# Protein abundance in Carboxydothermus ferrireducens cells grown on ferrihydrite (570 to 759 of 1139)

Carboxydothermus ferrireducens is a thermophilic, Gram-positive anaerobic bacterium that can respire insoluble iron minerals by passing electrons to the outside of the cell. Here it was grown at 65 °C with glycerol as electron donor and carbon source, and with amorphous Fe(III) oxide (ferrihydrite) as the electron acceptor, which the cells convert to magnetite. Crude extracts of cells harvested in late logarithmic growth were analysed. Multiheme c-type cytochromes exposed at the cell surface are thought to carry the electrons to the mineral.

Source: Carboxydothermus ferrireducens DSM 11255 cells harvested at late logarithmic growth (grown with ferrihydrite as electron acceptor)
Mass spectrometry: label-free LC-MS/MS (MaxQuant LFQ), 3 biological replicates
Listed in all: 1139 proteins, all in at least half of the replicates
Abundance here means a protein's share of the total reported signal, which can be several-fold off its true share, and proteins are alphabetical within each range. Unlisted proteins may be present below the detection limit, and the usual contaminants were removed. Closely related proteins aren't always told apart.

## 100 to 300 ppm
Id	Name
2510416663CarfeDRAFT_00000070Glycineclea	2510416663 CarfeDRAFT_00000070 Glycine cleavage system protein P (pyridoxal-binding), N-terminal domain
2510416664CarfeDRAFT_00000080Glycineclea	2510416664 CarfeDRAFT_00000080 Glycine cleavage system protein P (pyridoxal-binding), C-terminal domain
2510416716CarfeDRAFT_00000620Proteinofun	2510416716 CarfeDRAFT_00000620 Protein of unknown function (DUF1292).
2510416724CarfeDRAFT_00000700Predictedtr	2510416724 CarfeDRAFT_00000700 Predicted transcriptional regulator with C-terminal CBS domains
2510416753CarfeDRAFT_00000990Proteinofun	2510416753 CarfeDRAFT_00000990 Protein of unknown function (DUF1446).
2510416791CarfeDRAFT_00001370hypothetica	2510416791 CarfeDRAFT_00001370 hypothetical protein
2510416805CarfeDRAFT_00001510Tfppilusass	2510416805 CarfeDRAFT_00001510 Tfp pilus assembly protein PilO
2510416823CarfeDRAFT_00001690yjeFC-termi	2510416823 CarfeDRAFT_00001690 yjeF C-terminal region, hydroxyethylthiazole kinase-related/yjeF N-terminal region
2510416844CarfeDRAFT_00001900Archaealfla	2510416844 CarfeDRAFT_00001900 Archaeal flavoproteins
2510416868CarfeDRAFT_00002140Glutaminesy	2510416868 CarfeDRAFT_00002140 Glutamine synthetase
2510416910CarfeDRAFT_00002570hydroxyethy	2510416910 CarfeDRAFT_00002570 hydroxyethylthiazole kinase
2510416917CarfeDRAFT_00002640Predictedme	2510416917 CarfeDRAFT_00002640 Predicted metal-binding protein
2510416928CarfeDRAFT_00002760phospho-2-d	2510416928 CarfeDRAFT_00002760 phospho-2-dehydro-3-deoxyheptonate aldolase
2510416968CarfeDRAFT_00003170Phosphatest	2510416968 CarfeDRAFT_00003170 Phosphate starvation-inducible protein PhoH, predicted ATPase
2510417052CarfeDRAFT_00004030valyl-tRNAs	2510417052 CarfeDRAFT_00004030 valyl-tRNA synthetase
2510417090CarfeDRAFT_00004410hypothetica	2510417090 CarfeDRAFT_00004410 hypothetical protein
2510417143CarfeDRAFT_00004950HD-GYPdomai	2510417143 CarfeDRAFT_00004950 HD-GYP domain
2510417214CarfeDRAFT_00005690Lysyl-tRNAs	2510417214 CarfeDRAFT_00005690 Lysyl-tRNA synthetase (class II)
2510417275CarfeDRAFT_00006310NHLrepeat./	2510417275 CarfeDRAFT_00006310 NHL repeat./SMP-30/Gluconolaconase/LRE-like region.
2510417365CarfeDRAFT_00007220ribosomalpr	2510417365 CarfeDRAFT_00007220 ribosomal protein L32
2510417386CarfeDRAFT_00007430PredictedRN	2510417386 CarfeDRAFT_00007430 Predicted RNA-binding protein (contains KH domain)
2510417400CarfeDRAFT_00007570NADH:ubiqui	2510417400 CarfeDRAFT_00007570 NADH:ubiquinone oxidoreductase subunit 11 or 4L (chain K)
2510417421CarfeDRAFT_00007780DNAmismatch	2510417421 CarfeDRAFT_00007780 DNA mismatch repair protein MutS
2510417551CarfeDRAFT_00009080hypothetica	2510417551 CarfeDRAFT_00009080 hypothetical protein
2510417630CarfeDRAFT_00009870Zn-dependen	2510417630 CarfeDRAFT_00009870 Zn-dependent protease with chaperone function
2510417658CarfeDRAFT_00010160diguanylate	2510417658 CarfeDRAFT_00010160 diguanylate cyclase (GGDEF) domain
2510417668CarfeDRAFT_00010260Uncharacter	2510417668 CarfeDRAFT_00010260 Uncharacterized homolog of PSP1
2510417678CarfeDRAFT_00010360replicative	2510417678 CarfeDRAFT_00010360 replicative DNA helicase
2510417711CarfeDRAFT_00010690glucose-inh	2510417711 CarfeDRAFT_00010690 glucose-inhibited division protein A
2510417847CarfeDRAFT_00012070tryptophany	2510417847 CarfeDRAFT_00012070 tryptophanyl-tRNA synthetase
2510417867CarfeDRAFT_00012270pyridoxalph	2510417867 CarfeDRAFT_00012270 pyridoxal phosphate enzyme, YggS family
2510417875CarfeDRAFT_00012350anaerobicri	2510417875 CarfeDRAFT_00012350 anaerobic ribonucleoside-triphosphate reductase
2510417876CarfeDRAFT_00012360transcripti	2510417876 CarfeDRAFT_00012360 transcriptional regulator NrdR
2510417889CarfeDRAFT_00012490Uncharacter	2510417889 CarfeDRAFT_00012490 Uncharacterized protein conserved in bacteria
2510417942CarfeDRAFT_00013020selenocyste	2510417942 CarfeDRAFT_00013020 selenocysteine-specific elongation factor SelB
2510418006CarfeDRAFT_00013660bacillithio	2510418006 CarfeDRAFT_00013660 bacillithiol biosynthesis cysteine-adding enzyme BshC
2510418030CarfeDRAFT_00013910glucose-1-p	2510418030 CarfeDRAFT_00013910 glucose-1-phosphate thymidylylransferase, long form
2510418120CarfeDRAFT_00014820COdehydroge	2510418120 CarfeDRAFT_00014820 CO dehydrogenase maturation factor
2510418199CarfeDRAFT_00015610Alcoholdehy	2510418199 CarfeDRAFT_00015610 Alcohol dehydrogenase, class IV
2510418217CarfeDRAFT_00015790transcripti	2510418217 CarfeDRAFT_00015790 transcription termination factor NusA
2510418295CarfeDRAFT_00016570MazGnucleot	2510418295 CarfeDRAFT_00016570 MazG nucleotide pyrophosphohydrolase domain.
2510418296CarfeDRAFT_00016580UDP-N-acety	2510418296 CarfeDRAFT_00016580 UDP-N-acetylglucosamine 2-epimerase
2510418568CarfeDRAFT_00019310hypothetica	2510418568 CarfeDRAFT_00019310 hypothetical protein
2510418827CarfeDRAFT_00021950hydridclust	2510418827 CarfeDRAFT_00021950 hydrid cluster protein-associated redox disulfide domain
2510418862CarfeDRAFT_00022310Altronatede	2510418862 CarfeDRAFT_00022310 Altronate dehydratase
2510418917CarfeDRAFT_00022860Copperchape	2510418917 CarfeDRAFT_00022860 Copper chaperone
2510418952CarfeDRAFT_00023210homoaconita	2510418952 CarfeDRAFT_00023210 homoaconitate hydratase family protein/3-isopropylmalate dehydratase, large subunit
2510418953CarfeDRAFT_000232203-isopropyl	2510418953 CarfeDRAFT_00023220 3-isopropylmalate dehydratase, small subunit
2510418973CarfeDRAFT_00023420hypothetica	2510418973 CarfeDRAFT_00023420 hypothetical protein
2510419050CarfeDRAFT_00024190CRISPRtypeI	2510419050 CarfeDRAFT_00024190 CRISPR type III-A/MTUBE-associated RAMP protein Csm5
2510419113CarfeDRAFT_00024820CRISPR-asso	2510419113 CarfeDRAFT_00024820 CRISPR-associated protein Cas8a1/Cst1, subtype I-B/TNEAP
2510419133CarfeDRAFT_00025020glutamyl-tR	2510419133 CarfeDRAFT_00025020 glutamyl-tRNA synthetase, bacterial family
2510419136CarfeDRAFT_00025050Integralmem	2510419136 CarfeDRAFT_00025050 Integral membrane protein (PIN domain superfamily)
2510419202CarfeDRAFT_00025720Pleiotropic	2510419202 CarfeDRAFT_00025720 Pleiotropic transcriptional repressor

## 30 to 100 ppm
Id	Protein
2510416678CarfeDRAFT_00000220ABC-typepol	2510416678 CarfeDRAFT_00000220 ABC-type polar amino acid transport system, ATPase component
2510416694CarfeDRAFT_000003903-isopropyl	2510416694 CarfeDRAFT_00000390 3-isopropylmalate dehydrogenase
2510416737CarfeDRAFT_00000830Rhodanese-r	2510416737 CarfeDRAFT_00000830 Rhodanese-related sulfurtransferase
2510416757CarfeDRAFT_00001030Uncharacter	2510416757 CarfeDRAFT_00001030 Uncharacterized conserved protein
2510416769CarfeDRAFT_00001150Anaerobicde	2510416769 CarfeDRAFT_00001150 Anaerobic dehydrogenases, typically selenocysteine-containing
2510416793CarfeDRAFT_000013903-dehydroqu	2510416793 CarfeDRAFT_00001390 3-dehydroquinate synthase
2510416800CarfeDRAFT_00001460hypothetica	2510416800 CarfeDRAFT_00001460 hypothetical protein
2510416806CarfeDRAFT_00001520PredictedZn	2510416806 CarfeDRAFT_00001520 Predicted Zn-dependent proteases and their inactivated homologs
2510416829CarfeDRAFT_00001750trehalose-p	2510416829 CarfeDRAFT_00001750 trehalose-phosphatase
2510416834CarfeDRAFT_00001800Predictedtr	2510416834 CarfeDRAFT_00001800 Predicted transcriptional regulators
2510416857CarfeDRAFT_00002030adeninedeam	2510416857 CarfeDRAFT_00002030 adenine deaminase
2510416863CarfeDRAFT_00002090diguanylate	2510416863 CarfeDRAFT_00002090 diguanylate cyclase (GGDEF) domain
2510416873CarfeDRAFT_00002190Predictedtr	2510416873 CarfeDRAFT_00002190 Predicted transcriptional regulators containing the CopG/Arc/MetJ DNA-binding domain and a metal-binding domain
2510416898CarfeDRAFT_00002440hypothetica	2510416898 CarfeDRAFT_00002440 hypothetical protein
2510416921CarfeDRAFT_00002680uroporphyri	2510416921 CarfeDRAFT_00002680 uroporphyrinogen decarboxylase
2510416981CarfeDRAFT_00003300heatshockge	2510416981 CarfeDRAFT_00003300 heat shock gene repressor HrcA
2510417013CarfeDRAFT_00003640ABC-typecob	2510417013 CarfeDRAFT_00003640 ABC-type cobalt transport system, ATPase component
2510417043CarfeDRAFT_00003940rodshape-de	2510417043 CarfeDRAFT_00003940 rod shape-determining protein MreC
2510417045CarfeDRAFT_00003960DNArepairpr	2510417045 CarfeDRAFT_00003960 DNA repair protein radc
2510417057CarfeDRAFT_00004080endopeptida	2510417057 CarfeDRAFT_00004080 endopeptidase Clp ATP-binding regulatory subunit (clpX)
2510417071CarfeDRAFT_00004220Metal-depen	2510417071 CarfeDRAFT_00004220 Metal-dependent hydrolases of the beta-lactamase superfamily III
2510417088CarfeDRAFT_00004390Methyl-acce	2510417088 CarfeDRAFT_00004390 Methyl-accepting chemotaxis protein
2510417108CarfeDRAFT_00004600Electrontra	2510417108 CarfeDRAFT_00004600 Electron transfer flavoprotein, alpha subunit
2510417175CarfeDRAFT_00005280Nitrateredu	2510417175 CarfeDRAFT_00005280 Nitrate reductase gamma subunit
2510417182CarfeDRAFT_00005350Uncharacter	2510417182 CarfeDRAFT_00005350 Uncharacterized conserved protein
2510417185CarfeDRAFT_000053803-oxoacyl-[	2510417185 CarfeDRAFT_00005380 3-oxoacyl-[acyl-carrier-protein] synthase III
2510417187CarfeDRAFT_00005400selenoprote	2510417187 CarfeDRAFT_00005400 selenoprotein B, glycine/betaine/sarcosine/D-proline reductase family
2510417209CarfeDRAFT_00005640pantothenat	2510417209 CarfeDRAFT_00005640 pantothenate kinase, type III
2510417213CarfeDRAFT_00005680transcripti	2510417213 CarfeDRAFT_00005680 transcription elongation factor GreA
2510417218CarfeDRAFT_00005730oligopeptid	2510417218 CarfeDRAFT_00005730 oligopeptide/dipeptide ABC transporter, ATP-binding protein, C-terminal domain
2510417244CarfeDRAFT_00005990excinucleas	2510417244 CarfeDRAFT_00005990 excinuclease ABC, A subunit
2510417246CarfeDRAFT_00006010NAD-depende	2510417246 CarfeDRAFT_00006010 NAD-dependent protein deacetylases, SIR2 family
2510417260CarfeDRAFT_00006150haloaciddeh	2510417260 CarfeDRAFT_00006150 haloacid dehalogenase superfamily, subfamily IA, variant 1 with third motif having Dx(3-4)D or Dx(3-4)E
2510417261CarfeDRAFT_00006160Glucose-6-p	2510417261 CarfeDRAFT_00006160 Glucose-6-phosphate isomerase
2510417295CarfeDRAFT_00006510stageVsporu	2510417295 CarfeDRAFT_00006510 stage V sporulation protein T
2510417310CarfeDRAFT_00006660Conservedpr	2510417310 CarfeDRAFT_00006660 Conserved protein/domain typically associated with flavoprotein oxygenases, DIM6/NTAB family
2510417312CarfeDRAFT_00006680hypothetica	2510417312 CarfeDRAFT_00006680 hypothetical protein
2510417326CarfeDRAFT_00006820celldivisio	2510417326 CarfeDRAFT_00006820 cell division ATP-binding protein FtsE
2510417328CarfeDRAFT_00006840Transketola	2510417328 CarfeDRAFT_00006840 Transketolase, N-terminal subunit
2510417354CarfeDRAFT_00007110Small	2510417354 CarfeDRAFT_00007110 Small, acid-soluble spore proteins, alpha/beta type.
2510417366CarfeDRAFT_00007230Uncharacter	2510417366 CarfeDRAFT_00007230 Uncharacterized protein, possibly involved in aromatic compounds catabolism
2510417368CarfeDRAFT_000072503-oxoacyl-(	2510417368 CarfeDRAFT_00007250 3-oxoacyl-(acyl-carrier-protein) synthase III
2510417406CarfeDRAFT_00007630HisKinaseA(	2510417406 CarfeDRAFT_00007630 His Kinase A (phosphoacceptor) domain./HAMP domain./Histidine kinase-, DNA gyrase B-, and HSP90-like ATPase.
2510417434CarfeDRAFT_00007910ABC-typemul	2510417434 CarfeDRAFT_00007910 ABC-type multidrug transport system, ATPase component
2510417438CarfeDRAFT_00007950hypothetica	2510417438 CarfeDRAFT_00007950 hypothetical protein
2510417440CarfeDRAFT_00007970PASdomainS-	2510417440 CarfeDRAFT_00007970 PAS domain S-box
2510417457CarfeDRAFT_00008140signalpepti	2510417457 CarfeDRAFT_00008140 signal peptidase I, bacterial type
2510417496CarfeDRAFT_00008530alkylhydrop	2510417496 CarfeDRAFT_00008530 alkylhydroperoxidase AhpD family core domain
2510417500CarfeDRAFT_00008570Indolepyruv	2510417500 CarfeDRAFT_00008570 Indolepyruvate ferredoxin oxidoreductase, alpha and beta subunits
2510417518CarfeDRAFT_00008750Anaerobicde	2510417518 CarfeDRAFT_00008750 Anaerobic dehydrogenases, typically selenocysteine-containing
2510417549CarfeDRAFT_00009060daunorubici	2510417549 CarfeDRAFT_00009060 daunorubicin resistance ABC transporter ATP-binding subunit
2510417578CarfeDRAFT_000093503'-phosphoa	2510417578 CarfeDRAFT_00009350 3-phosphoadenosine 5-phosphosulfate sulfotransferase (PAPS reductase)/FAD synthetase and related enzymes
2510417602CarfeDRAFT_00009590Aminoacidtr	2510417602 CarfeDRAFT_00009590 Amino acid transporters
2510417607CarfeDRAFT_00009640Universalst	2510417607 CarfeDRAFT_00009640 Universal stress protein UspA and related nucleotide-binding proteins
2510417612CarfeDRAFT_00009690ABC-typeant	2510417612 CarfeDRAFT_00009690 ABC-type antimicrobial peptide transport system, ATPase component
2510417635CarfeDRAFT_00009930Transcripti	2510417635 CarfeDRAFT_00009930 Transcriptional regulators
2510417677CarfeDRAFT_00010350hypothetica	2510417677 CarfeDRAFT_00010350 hypothetical protein
2510417701CarfeDRAFT_00010590hypothetica	2510417701 CarfeDRAFT_00010590 hypothetical protein
2510417703CarfeDRAFT_00010610NCAIRmutase	2510417703 CarfeDRAFT_00010610 NCAIR mutase (PurE)-related proteins
2510417712CarfeDRAFT_00010700tRNAmodific	2510417712 CarfeDRAFT_00010700 tRNA modification GTPase TrmE
2510417714CarfeDRAFT_00010720membranepro	2510417714 CarfeDRAFT_00010720 membrane protein insertase, YidC/Oxa1 family, C-terminal domain
2510417744CarfeDRAFT_00011030Cytosine/ad	2510417744 CarfeDRAFT_00011030 Cytosine/adenosine deaminases
2510417748CarfeDRAFT_00011070Carbonicanh	2510417748 CarfeDRAFT_00011070 Carbonic anhydrases/acetyltransferases, isoleucine patch superfamily
2510417805CarfeDRAFT_00011640exodeoxyrib	2510417805 CarfeDRAFT_00011640 exodeoxyribonuclease VII, small subunit
2510417817CarfeDRAFT_00011760Uncharacter	2510417817 CarfeDRAFT_00011760 Uncharacterized membrane-anchored protein conserved in bacteria
2510417834CarfeDRAFT_00011930anti-sigmaF	2510417834 CarfeDRAFT_00011930 anti-sigma F factor
2510417836CarfeDRAFT_00011950Uncharacter	2510417836 CarfeDRAFT_00011950 Uncharacterized conserved protein
2510417845CarfeDRAFT_00012050tRNAnucleot	2510417845 CarfeDRAFT_00012050 tRNA nucleotidyltransferase/poly(A) polymerase
2510417863CarfeDRAFT_00012230Uncharacter	2510417863 CarfeDRAFT_00012230 Uncharacterized conserved protein, contains S4-like domain
2510417890CarfeDRAFT_00012500Uncharacter	2510417890 CarfeDRAFT_00012500 Uncharacterized protein conserved in bacteria
2510417904CarfeDRAFT_00012640mraZprotein	2510417904 CarfeDRAFT_00012640 mraZ protein
2510417926CarfeDRAFT_00012860Uncharacter	2510417926 CarfeDRAFT_00012860 Uncharacterized conserved protein
2510417939CarfeDRAFT_00012990Nitroreduct	2510417939 CarfeDRAFT_00012990 Nitroreductase
2510417994CarfeDRAFT_000135403-dehydroqu	2510417994 CarfeDRAFT_00013540 3-dehydroquinate dehydratase, type II
2510418007CarfeDRAFT_00013670homoserineO	2510418007 CarfeDRAFT_00013670 homoserine O-acetyltransferase
2510418055CarfeDRAFT_00014160Flagellarba	2510418055 CarfeDRAFT_00014160 Flagellar basal body-associated protein
2510418091CarfeDRAFT_00014530methyltrans	2510418091 CarfeDRAFT_00014530 methyltransferase, FkbM family
2510418129CarfeDRAFT_00014910putativehem	2510418129 CarfeDRAFT_00014910 putative heme d1 biosynthesis radical SAM protein NirJ2
2510418133CarfeDRAFT_00014950glutamyl-tR	2510418133 CarfeDRAFT_00014950 glutamyl-tRNA reductase
2510418134CarfeDRAFT_00014960Geranylgera	2510418134 CarfeDRAFT_00014960 Geranylgeranyl pyrophosphate synthase
2510418257CarfeDRAFT_00016190magnesiumMg	2510418257 CarfeDRAFT_00016190 magnesium Mg(2+) and cobalt Co(2+) transport protein (corA)
2510418268CarfeDRAFT_00016300Glyceroldeh	2510418268 CarfeDRAFT_00016300 Glycerol dehydrogenase and related enzymes
2510418271CarfeDRAFT_00016330Phosphomann	2510418271 CarfeDRAFT_00016330 Phosphomannomutase
2510418276CarfeDRAFT_00016380Anaerobicde	2510418276 CarfeDRAFT_00016380 Anaerobic dehydrogenases, typically selenocysteine-containing
2510418308CarfeDRAFT_00016700UDP-N-acety	2510418308 CarfeDRAFT_00016700 UDP-N-acetylglucosamine 1-carboxyvinyltransferase
2510418355CarfeDRAFT_00017170aspartate-s	2510418355 CarfeDRAFT_00017170 aspartate-semialdehyde dehydrogenase (peptidoglycan organisms)
2510418371CarfeDRAFT_00017330metallophos	2510418371 CarfeDRAFT_00017330 metallophosphoesterase, MG_246/BB_0505 family
2510418375CarfeDRAFT_00017370hypothetica	2510418375 CarfeDRAFT_00017370 hypothetical protein
2510418394CarfeDRAFT_00017560hypothetica	2510418394 CarfeDRAFT_00017560 hypothetical protein
2510418495CarfeDRAFT_00018580FeSclustera	2510418495 CarfeDRAFT_00018580 FeS cluster assembly scaffold protein NifU, Clostridium type
2510418496CarfeDRAFT_00018590tRNA(5-meth	2510418496 CarfeDRAFT_00018590 tRNA (5-methylaminomethyl-2-thiouridylate)-methyltransferase
2510418516CarfeDRAFT_00018790hypothetica	2510418516 CarfeDRAFT_00018790 hypothetical protein
2510418521CarfeDRAFT_00018840AlwIrestric	2510418521 CarfeDRAFT_00018840 AlwI restriction endonuclease.
2510418585CarfeDRAFT_00019480hypothetica	2510418585 CarfeDRAFT_00019480 hypothetical protein
2510418602CarfeDRAFT_00019650carbamoyl-p	2510418602 CarfeDRAFT_00019650 carbamoyl-phosphate synthase, large subunit
2510418603CarfeDRAFT_00019660carbamoyl-p	2510418603 CarfeDRAFT_00019660 carbamoyl-phosphate synthase, small subunit
2510418605CarfeDRAFT_00019680aspartateca	2510418605 CarfeDRAFT_00019680 aspartate carbamoyltransferase
2510418607CarfeDRAFT_00019710Uncharacter	2510418607 CarfeDRAFT_00019710 Uncharacterized conserved protein
2510418625CarfeDRAFT_00019890Hollidayjun	2510418625 CarfeDRAFT_00019890 Holliday junction DNA helicase, RuvB subunit
2510418628CarfeDRAFT_00019920DNA-binding	2510418628 CarfeDRAFT_00019920 DNA-binding regulatory protein, YebC/PmpR family
2510418630CarfeDRAFT_00019940Transcripti	2510418630 CarfeDRAFT_00019940 Transcriptional regulator
2510418636CarfeDRAFT_00020000Uncharacter	2510418636 CarfeDRAFT_00020000 Uncharacterized ABC-type transport system, permease component
2510418658CarfeDRAFT_00020220S-methyl-5-	2510418658 CarfeDRAFT_00020220 S-methyl-5-thioribose-1-phosphate isomerase
2510418677CarfeDRAFT_00020430molybdenumc	2510418677 CarfeDRAFT_00020430 molybdenum cofactor synthesis domain
2510418700CarfeDRAFT_00020660hypothetica	2510418700 CarfeDRAFT_00020660 hypothetical protein
2510418704CarfeDRAFT_00020700cobyrinicac	2510418704 CarfeDRAFT_00020700 cobyrinic acid a,c-diamide synthase
2510418706CarfeDRAFT_00020720cobyricacid	2510418706 CarfeDRAFT_00020720 cobyric acid synthase CobQ
2510418716CarfeDRAFT_00020820precorrin-6	2510418716 CarfeDRAFT_00020820 precorrin-6y C5,15-methyltransferase (decarboxylating), CbiE subunit
2510418750CarfeDRAFT_00021170uncharacter	2510418750 CarfeDRAFT_00021170 uncharacterized protein, PH0010 family
2510418770CarfeDRAFT_00021370preproteint	2510418770 CarfeDRAFT_00021370 preprotein translocase, SecY subunit
2510418882CarfeDRAFT_000225101-deoxy-D-x	2510418882 CarfeDRAFT_00022510 1-deoxy-D-xylulose 5-phosphate reductoisomerase
2510418894CarfeDRAFT_00022630ATP-depende	2510418894 CarfeDRAFT_00022630 ATP-dependent protease HslVU, peptidase subunit
2510418922CarfeDRAFT_00022910PredictedAT	2510418922 CarfeDRAFT_00022910 Predicted ATPase
2510418923CarfeDRAFT_00022920DNArepairex	2510418923 CarfeDRAFT_00022920 DNA repair exonuclease
2510418938CarfeDRAFT_00023070Uncharacter	2510418938 CarfeDRAFT_00023070 Uncharacterized homolog of gamma-carboxymuconolactone decarboxylase subunit
2510418963CarfeDRAFT_00023320Ferredoxin[	2510418963 CarfeDRAFT_00023320 Ferredoxin
2510418980CarfeDRAFT_000234903-phosphosh	2510418980 CarfeDRAFT_00023490 3-phosphoshikimate 1-carboxyvinyltransferase
2510418982CarfeDRAFT_000235101-acyl-sn-g	2510418982 CarfeDRAFT_00023510 1-acyl-sn-glycerol-3-phosphate acyltransferases
2510418983CarfeDRAFT_00023520(E)-4-hydro	2510418983 CarfeDRAFT_00023520 (E)-4-hydroxy-3-methyl-but-2-enyl pyrophosphate reductase (IPP and DMAPP forming)
2510419023CarfeDRAFT_00023920cob(I)alami	2510419023 CarfeDRAFT_00023920 cob(I)alamin adenosyltransferase
2510419042CarfeDRAFT_00024110CRISPR-asso	2510419042 CarfeDRAFT_00024110 CRISPR-associated protein, MJ1666 family
2510419079CarfeDRAFT_00024480PredictedtR	2510419079 CarfeDRAFT_00024480 Predicted tRNA(5-methylaminomethyl-2-thiouridylate) methyltransferase, contains the PP-loop ATPase domain
2510419085CarfeDRAFT_00024540phosphoribo	2510419085 CarfeDRAFT_00024540 phosphoribosylformylglycinamidine synthase II
2510419090CarfeDRAFT_00024590phosphoribo	2510419090 CarfeDRAFT_00024590 phosphoribosylaminoimidazole carboxylase, PurE protein
2510419092CarfeDRAFT_00024610hypoxanthin	2510419092 CarfeDRAFT_00024610 hypoxanthine phosphoribosyltransferase
2510419104CarfeDRAFT_00024730addictionmo	2510419104 CarfeDRAFT_00024730 addiction module toxin, RelE/StbE family
2510419140CarfeDRAFT_00025090DNArepairpr	2510419140 CarfeDRAFT_00025090 DNA repair protein RadA
2510419160CarfeDRAFT_00025290Imidazolegl	2510419160 CarfeDRAFT_00025290 Imidazoleglycerol-phosphate dehydratase
2510419166CarfeDRAFT_00025350PredictedtR	2510419166 CarfeDRAFT_00025350 Predicted tRNA(5-methylaminomethyl-2-thiouridylate) methyltransferase, contains the PP-loop ATPase domain
2510419174CarfeDRAFT_00025430ribonucleas	2510419174 CarfeDRAFT_00025430 ribonuclease R
2510419180CarfeDRAFT_00025500RecA-superf	2510419180 CarfeDRAFT_00025500 RecA-superfamily ATPases implicated in signal transduction
2510419186CarfeDRAFT_00025560preproteint	2510419186 CarfeDRAFT_00025560 preprotein translocase, SecE subunit, bacterial
2510419220CarfeDRAFT_00025900mannose-1-p	2510419220 CarfeDRAFT_00025900 mannose-1-phosphate guanylyltransferase/mannose-6-phosphate isomerase
2510419224CarfeDRAFT_00025940Glycosyltra	2510419224 CarfeDRAFT_00025940 Glycosyltransferase
2510419225CarfeDRAFT_00025950Nucleoside-	2510419225 CarfeDRAFT_00025950 Nucleoside-diphosphate-sugar epimerases
2510419280CarfeDRAFT_00026500Predictedhy	2510419280 CarfeDRAFT_00026500 Predicted hydrolase (metallo-beta-lactamase superfamily)